# fmt – Methionyl-tRNA formyltransferase, Streptomyces coelicolor

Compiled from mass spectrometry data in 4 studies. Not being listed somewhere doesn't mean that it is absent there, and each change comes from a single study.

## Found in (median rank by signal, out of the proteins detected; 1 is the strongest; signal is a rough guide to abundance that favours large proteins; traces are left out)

* cultured cells; rank 850 of 1900 (4 studies, 700 to 1100)

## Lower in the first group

* Streptomyces coelicolor colonies grown on SFM agar | strain 2H1I vs wild type | 1.8-fold (n=3)
* Streptomyces coelicolor colonies grown on SFM agar | strain 9H1A vs wild type | 1.8-fold (n=3)